# Nascent polypeptide-associated complex subunit alpha, muscle-specific form (Naca) in Mus musculus (entries 1 to 277 of 555)

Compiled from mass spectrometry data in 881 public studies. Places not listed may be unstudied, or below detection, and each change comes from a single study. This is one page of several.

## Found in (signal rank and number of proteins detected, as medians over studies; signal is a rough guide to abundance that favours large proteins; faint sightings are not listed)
• Hoxb8 progenitor cells  rank 15 of 4800 (1 study)
• diaphragm  rank 62 of 6100 (1 study)
• pluripotent stem cells  rank 68 of 7000 (1 study)
• flexor digitorum brevis muscle  rank 43 of 1700 (1 study)
• mammary xenograft tumor (Homo sapiens with Mus musculus)  rank 120 of 8100 (1 study)
• muscle  rank 85 of 3500 (3 studies, 61 to 130)
• cancer-associated fibroblasts  rank 110 of 5500 (1 study)
• lung adenocarcinoma cells  rank 120 of 5500 (1 study)
• Hoxb8-derived neutrophils  rank 110 of 3900 (1 study)
• Hepa 1-6 cells  rank 140 of 6100 (2 studies, 92 to 190)
• Hoxb8-derived macrophages  rank 130 of 4300 (1 study)
• orthotopic ovarian tumor  rank 60 of 930 (1 study)
• activated T cells  rank 100 of 2300 (1 study)
• activated splenocytes  rank 150 of 5000 (1 study)
• preCFU-E bone marrow progenitors  rank 150 of 4400 (1 study)
• neuroblastoma tumor  rank 200 of 8200 (2 studies, 200 to 210)
• CGR8 cells  rank 180 of 6000 (1 study)
• RAW264.7 cells (Mus musculus with Streptococcus suis)  rank 120 of 2800 (1 study)
• peritoneal macrophages  rank 190 of 6800 (1 study)
• Renca cells  rank 71 of 920 (1 study)
• mini-oocytes  rank 180 of 6000 (1 study)
• lung tumor-derived cells  rank 100 of 1800 (1 study)
• blood progenitor cells  rank 230 of 8300 (1 study)
• embryonic stem cells  rank 180 of 4900 (26 studies, middle half 110 to 350)
• hepatoma cells  rank 250 of 8600 (1 study)
• BV-2 cells  rank 210 of 6000 (5 studies, 190 to 430)
• dorsal root ganglion  rank 260 of 7900 (3 studies, 240 to 1200)
• muscle-tendon junction  rank 170 of 3400 (1 study)
• GT1-7 cells  rank 180 of 3700 (1 study)
• frontal cortex  rank 210 of 5400 (2 studies, 110 to 320)
• Pfa1 cells  rank 190 of 4100 (1 study)
• MEF cells  rank 220 of 5100 (1 study)
• cultured microglia  rank 260 of 7000 (1 study)
• CD8+ T cells  rank 250 of 6500 (15 studies, middle half 180 to 380)
• preMegE bone marrow progenitors  rank 200 of 4200 (1 study)
• forebrain excitatory neurons  rank 220 of 4700 (1 study)
• astrocytes  rank 260 of 6800 (2 studies, 160 to 370)
• heart left ventricle  rank 170 of 2900 (7 studies, 57 to 260)
• left ventricle  rank 220 of 4600 (7 studies, 99 to 1000)
• natural killer cells  rank 220 of 4600 (1 study)
• C2C12 myoblasts  rank 140 of 1700 (1 study)
• rectus femoris muscle  rank 170 of 2700 (1 study)
• small intestine epithelium  rank 230 of 4900 (1 study)
• left atrium  rank 250 of 5300 (2 studies, 130 to 360)
• NCU10K cells  rank 210 of 3600 (1 study)
• right atrium  rank 260 of 5500 (2 studies, 160 to 350)
• head  rank 260 of 5800 (1 study)
• pancreatic epithelial cells  rank 260 of 5400 (1 study)
• Paneth cells  rank 240 of 4600 (1 study)
• thymus  rank 310 of 7800 (3 studies, 230 to 370)
• embryonic fibroblasts  rank 250 of 5000 (25 studies, middle half 170 to 410)
• granulosa cells  rank 200 of 3200 (1 study)
• Paneth cells (Mus musculus with Salmonella enterica)  rank 250 of 4600 (1 study)
• calvarial osteoblasts  rank 250 of 4800 (1 study)
• extensor digitorum longus muscle  rank 220 of 3400 (2 studies, 44 to 390)
• IMG microglial cells  rank 330 of 7700 (2 studies, 230 to 420)
• skeletal muscle  rank 210 of 3200 (17 studies, middle half 140 to 330)
• retinal progenitor cells  rank 260 of 4700 (1 study)
• CLU177 cells  rank 240 of 4100 (1 study)
• activated B cells  rank 340 of 7800 (2 studies, 240 to 430)
• BMA3.1A7 cells  rank 290 of 5500 (1 study)
• triceps brachii muscle  rank 170 of 2000 (1 study)
• MutuDC cells  rank 310 of 6400 (1 study)
• AML12 cells  rank 250 of 4100 (3 studies, 150 to 430)
• tenocytes  rank 310 of 6200 (1 study)
• splenic red pulp macrophages  rank 310 of 6400 (1 study)
• bone marrow stromal cells  rank 110 of 800 (1 study)
• right ventricle  rank 280 of 4800 (4 studies, 160 to 710)
• paw skin  rank 340 of 6900 (2 studies, 190 to 490)
• somites  rank 360 of 7500 (1 study)
• round spermatids  rank 330 of 6100 (2 studies, 220 to 430)
• brainstem  rank 240 of 3300 (1 study)
• neural progenitor cells  rank 200 of 2400 (3 studies, 190 to 490)
• full-grown oocytes  rank 240 of 3200 (2 studies, 220 to 260)
• immortalized bone marrow-derived macrophages  rank 280 of 4400 (5 studies, 260 to 530)
• spleen  rank 340 of 6600 (11 studies, middle half 260 to 690)
• Pfa1 embryonic fibroblasts  rank 190 of 1900 (1 study)
• iKras PDAC cells  rank 310 of 5100 (1 study)
• blastocyst  rank 280 of 4200 (5 studies, 99 to 2100)
• Neuro-2a cells  rank 320 of 5200 (4 studies, 230 to 710)
• LSK hematopoietic stem and progenitor cells  rank 170 of 1500 (1 study)
• mammary tumor cells  rank 230 of 2800 (2 studies, 110 to 360)
• small intestine  rank 350 of 6000 (2 studies, 330 to 360)
• large intestine  rank 380 of 7300 (1 study)
• C2C12 cells  rank 350 of 6100 (2 studies, 220 to 490)
• lens  rank 250 of 3100 (2 studies, 210 to 300)
• soleus muscle  rank 270 of 3500 (8 studies, middle half 250 to 300)
• lineage-negative bone marrow cells  rank 290 of 4000 (1 study)
• posterior presomitic mesoderm  rank 400 of 7400 (1 study)
• gastrocnemius muscle  rank 240 of 2700 (7 studies, 140 to 640)
• immortalized macrophages  rank 280 of 3400 (2 studies, 260 to 310)
• heart infarct border zone  rank 260 of 2900 (1 study)
• T-cell blasts  rank 310 of 4100 (1 study)
• naive CD8+ T cells  rank 340 of 4700 (2 studies, 240 to 430)
• forearm bone  rank 400 of 6400 (1 study)
• spleen T cells  rank 290 of 3300 (1 study)
• bEnd.3 cells  rank 360 of 5300 (2 studies, 220 to 500)
• anterior presomitic mesoderm  rank 430 of 7500 (1 study)
• cecal submucosal edema  rank 230 of 2100 (1 study)
• quadriceps muscle  rank 280 of 3100 (3 studies, 43 to 1300)
• leukemia stem cells  rank 400 of 6100 (2 studies, 270 to 520)
• femur  rank 400 of 6200 (1 study)
• neocortex  rank 370 of 5100 (1 study)
• liver-recruited macrophages  rank 350 of 4600 (1 study)
• heart  rank 300 of 3400 (38 studies, middle half 130 to 410)
• E0771 cells  rank 400 of 6000 (1 study)
• cytotoxic T cells  rank 420 of 6600 (5 studies, 180 to 520)
• primary myoblasts  rank 370 of 5000 (2 studies, 250 to 490)
• pelvis  rank 420 of 6100 (1 study)
• CT26 cells  rank 250 of 2100 (1 study)
• middle cerebral artery  rank 180 of 1100 (1 study)
• macrophages  rank 400 of 5500 (2 studies, 380 to 420)
• muscle stem cells  rank 420 of 5900 (2 studies, 260 to 580)
• NIH-3T3 cells  rank 350 of 4100 (10 studies, middle half 160 to 620)
• tail tendon  rank 270 of 2300 (1 study)
• muscle satellite cells  rank 290 of 2700 (1 study)
• J774A.1 cells  rank 310 of 3200 (2 studies, 260 to 370)
• pancreatic cancer cells  rank 470 of 7100 (1 study)
• cortical projection neurons  rank 210 of 1400 (1 study)
• LM3 cells  rank 430 of 5800 (1 study)
• morula  rank 280 of 2400 (4 studies, 150 to 2700)
• cochlea  rank 220 of 1500 (1 study)
• stomach  rank 510 of 7700 (3 studies, 500 to 820)
• RAW264.7 cells  rank 360 of 3800 (6 studies, 200 to 410)
• hippocampal CA pyramidal cell layer  rank 360 of 3800 (1 study)
• bone marrow-derived macrophages (Mus musculus with Mycobacterium avium)  rank 270 of 2100 (1 study)
• spermatocytes  rank 500 of 7000 (1 study)
• 3T3-L1 adipocytes  rank 320 of 3000 (1 study)
• Ba/F3 cells  rank 420 of 4900 (3 studies, 170 to 440)
• cortical cultures  rank 310 of 2700 (2 studies, 190 to 430)
• γδT17 cells  rank 470 of 6100 (1 study)
• gastruloids  rank 430 of 5000 (1 study)
• C2C12 myotubes  rank 370 of 3700 (4 studies, 100 to 610)
• pancreatic islets  rank 460 of 5500 (7 studies, 400 to 4000)
• small mesenteric artery  rank 200 of 1100 (1 study)
• dentate gyrus granule cell layer  rank 380 of 3700 (1 study)
• back skin  rank 370 of 3600 (1 study)
• 1-cell embryo  rank 280 of 2000 (2 studies, 200 to 360)
• fetal liver HSPCs  rank 390 of 3800 (1 study)
• gonadal adipose tissue  rank 510 of 6400 (1 study)
• tendon  rank 390 of 3600 (1 study)
• ovary  rank 530 of 6900 (2 studies, 160 to 900)
• embryonic cerebral cortex  rank 510 of 6200 (2 studies, 270 to 750)
• adipose tissue  rank 530 of 6500 (1 study)
• jejunum  rank 580 of 7600 (2 studies, 500 to 650)
• spinal cord macrophages  rank 600 of 8400 (1 study)
• tibialis anterior muscle  rank 300 of 1900 (4 studies, 140 to 430)
• 2-cell embryo  rank 290 of 1800 (2 studies, 230 to 350)
• pancreas  rank 480 of 4800 (4 studies, 380 to 1300)
• spleen B cells  rank 530 of 5900 (2 studies, 430 to 630)
• intestinal organoids  rank 420 of 3600 (2 studies, 340 to 510)
• 8-cell embryo  rank 310 of 1900 (4 studies, 230 to 3000)
• marginal zone B cells  rank 500 of 4900 (1 study)
• splenic marginal zone B cells  rank 500 of 4900 (1 study)
• spermatogonia  rank 560 of 5900 (2 studies, 380 to 740)
• kidney medullary cells  rank 470 of 4200 (1 study)
• intestinal epithelial cells  rank 620 of 7300 (1 study)
• lens fiber cells  rank 360 of 2300 (1 study)
• renal proximal tubule cells  rank 340 of 2000 (1 study)
• CD4+ T cells  rank 580 of 6100 (9 studies, middle half 520 to 1900)
• MPC3 cells  rank 380 of 2500 (1 study)
• intestine  rank 590 of 6000 (4 studies, 380 to 1600)
• gonadal white adipocytes  rank 670 of 7600 (1 study)
• calvaria  rank 520 of 4600 (1 study)
• bone marrow pro/pre-B cells  rank 500 of 4200 (1 study)
• oocytes  rank 350 of 2000 (8 studies, middle half 200 to 420)
• MIN6 cells  rank 580 of 5600 (2 studies, 550 to 620)
• cortex  rank 500 of 4200 (3 studies, 460 to 960)
• cortical cultures (Mus musculus with Human alphaherpesvirus 1)  rank 500 of 4100 (1 study)
• 4-cell embryo  rank 320 of 1700 (4 studies, 210 to 2700)
• subcutaneous white adipose tissue  rank 620 of 6100 (3 studies, 580 to 1100)
• Hoxb8-FL cells  rank 410 of 2600 (1 study)
• alveolar macrophages  rank 510 of 4000 (1 study)
• microglia  rank 610 of 5600 (10 studies, middle half 470 to 750)
• mast cells  rank 670 of 6600 (1 study)
• cortical neurons (Mus musculus with West Nile virus)  rank 570 of 4800 (1 study)
• forepaw  rank 490 of 3500 (1 study)
• hippocampal neurons  rank 710 of 7300 (2 studies, 640 to 770)
• blood myeloid cells  rank 640 of 6000 (1 study)
• peritoneal exudate cells  rank 570 of 4700 (1 study)
• TtT/GF cells  rank 370 of 2000 (1 study)
• KPK cells  rank 510 of 3700 (1 study)
• kidney glomerulus  rank 790 of 8800 (1 study)
• pre-B cells  rank 470 of 3000 (2 studies, 190 to 760)
• cardiomyocytes  rank 370 of 1800 (3 studies, 120 to 450)
• metaphase II oocytes  rank 360 of 1600 (1 study)
• cortical neurons  rank 620 of 4900 (7 studies, 430 to 3500)
• embryo  rank 650 of 5400 (2 studies, 230 to 1100)
• bone marrow-derived dendritic cells  rank 480 of 2900 (2 studies, 400 to 560)
• submandibular gland  rank 560 of 3900 (1 study)
• cortical GFP-negative cells  rank 570 of 3900 (2 studies, 350 to 780)
• neural retina  rank 720 of 6200 (2 studies, 410 to 1000)
• colon crypt stem cells  rank 370 of 1600 (1 study)
• AML cells  rank 690 of 5600 (1 study)
• cardiac outflow tract  rank 740 of 6200 (1 study)
• skeletal muscle fibers  rank 360 of 1500 (3 studies, 180 to 960)
• activated CD4+ T cells  rank 640 of 4400 (1 study)
• colon absorptive progenitor cells  rank 400 of 1600 (1 study)
• osteoclasts  rank 580 of 3400 (1 study)
• monocytic MDSCs  rank 420 of 1900 (1 study)
• testis  rank 710 of 5200 (9 studies, middle half 480 to 930)
• T cells  rank 700 of 5100 (4 studies, 180 to 3000)
• sciatic nerve  rank 740 of 5500 (6 studies, 660 to 2300)
• cerebellum  rank 760 of 5700 (8 studies, middle half 560 to 890)
• cecum  rank 650 of 4200 (1 study)
• olfactory bulb  rank 610 of 3600 (3 studies, 290 to 2300)
• pericytes  rank 720 of 5000 (1 study)
• germinal vesicle oocytes  rank 630 of 3800 (2 studies, 400 to 860)
• bone marrow neutrophils  rank 630 of 3700 (4 studies, 270 to 1100)
• kidney abscess (Mus musculus with Staphylococcus aureus)  rank 470 of 2100 (1 study)
• back skin dermis  rank 450 of 1900 (1 study)
• cornea  rank 310 of 880 (1 study)
• rod photoreceptors  rank 340 of 1100 (1 study)
• ileum  rank 420 of 1600 (3 studies, 350 to 780)
• fibroblasts  rank 850 of 6400 (2 studies, 510 to 1200)
• naive CD4+ T cells  rank 630 of 3500 (4 studies, 520 to 1300)
• humerus  rank 170 of 240 (1 study)
• liver  rank 730 of 4500 (92 studies, middle half 600 to 1000)
• inhibitory forebrain neurons  rank 660 of 3800 (1 study)
• mIMCD-3 cells  rank 770 of 5100 (2 studies, 610 to 930)
• sublingual gland  rank 680 of 3900 (1 study)
• splenic CD4+ T cells  rank 450 of 1700 (1 study)
• abscess interface (Mus musculus with Staphylococcus aureus)  rank 520 of 2200 (1 study)
• trachea  rank 400 of 1300 (1 study)
• colon  rank 650 of 3300 (12 studies, middle half 540 to 760)
• hippocampal slice culture  rank 480 of 1800 (1 study)
• podocytes  rank 840 of 5500 (2 studies, 680 to 1000)
• retina  rank 700 of 3800 (14 studies, middle half 500 to 1100)
• thoracic aorta  rank 1000 of 7900 (1 study)
• reprogrammed hepatocytes  rank 720 of 3800 (1 study)
• colon tuft cells  rank 340 of 830 (1 study)
• cornea (Mus musculus with Homo sapiens)  rank 340 of 830 (1 study)
• skin  rank 620 of 2600 (4 studies, 260 to 890)
• bone marrow  rank 620 of 2600 (5 studies, 480 to 720)
• distal colon  rank 940 of 6000 (1 study)
• Y1 cells  rank 710 of 3400 (1 study)
• ML-1 cells  rank 1000 of 7000 (1 study)
• colonic mucus  rank 480 of 1500 (1 study)
• saliva  rank 640 of 2700 (1 study)
• brown adipose tissue  rank 760 of 3800 (12 studies, middle half 660 to 800)
• J774A.1 cells (Mus musculus with Mycobacterium smegmatis)  rank 260 of 430 (1 study)
• RIL-175 cells  rank 540 of 1900 (1 study)
• colon enterocytes  rank 480 of 1500 (1 study)
• KP-1 cells  rank 750 of 3600 (1 study)
• intestinal dendritic cells  rank 300 of 580 (1 study)
• kidney  rank 900 of 5100 (27 studies, middle half 670 to 1300)
• medial forebrain bundle  rank 490 of 1500 (1 study)
• neural stem cells  rank 810 of 4000 (3 studies, 150 to 3900)
• primary hepatocytes  rank 900 of 4900 (2 studies, 870 to 940)
• lung neutrophils  rank 810 of 4000 (2 studies, 480 to 1100)
• PMJ2-R cells  rank 250 of 370 (1 study)
• Th2 cells  rank 1100 of 7200 (2 studies, 960 to 1200)
• embryo head  rank 1100 of 7400 (1 study)
• ventral mesencephalon  rank 500 of 1500 (1 study)
• aorta  rank 780 of 3600 (5 studies, 440 to 2100)
• primary neurons  rank 1300 of 9200 (1 study)
• kidney cortex  rank 550 of 1700 (2 studies, 350 to 750)
• bone marrow-derived macrophages  rank 800 of 3600 (13 studies, middle half 420 to 910)
• intestinal crypts  rank 820 of 3800 (2 studies, 190 to 1400)
• ileum (Mus musculus with Schistosoma mansoni)  rank 440 of 1100 (1 study)
• spinal cord neural stem cells  rank 980 of 5400 (1 study)
• hematopoietic stem cells  rank 530 of 1500 (3 studies, 210 to 630)
• hepatocytes  rank 850 of 3900 (5 studies, 360 to 2100)
• cortical thymic epithelial cells  rank 730 of 2900 (1 study)
• bone marrow-derived dendritic cells (Mus musculus with Murine coronavirus)  rank 690 of 2600 (1 study)
• visceral adipose tissue  rank 1100 of 6300 (2 studies, 840 to 1300)
• glomeruli  rank 1400 of 9700 (1 study)
• proximal colon  rank 1100 of 5900 (1 study)
• caudate putamen  rank 540 of 1500 (1 study)
• colon secretory progenitor cells  rank 480 of 1100 (1 study)
• peripheral nerve  rank 780 of 2900 (1 study)
• epididymal white adipose tissue  rank 1100 of 5500 (4 studies, 640 to 1300)
• brain endothelial cells  rank 1000 of 4900 (4 studies, 620 to 1300)
• subcutaneous adipose tissue  rank 1100 of 6200 (2 studies, 720 to 1600)
• hepatocellular carcinoma tumor  rank 490 of 1100 (1 study)
• kidney (Mus musculus with Mouse kidney parvovirus)  rank 680 of 2100 (1 study)
• hippocampus  rank 960 of 4200 (41 studies, middle half 850 to 1200)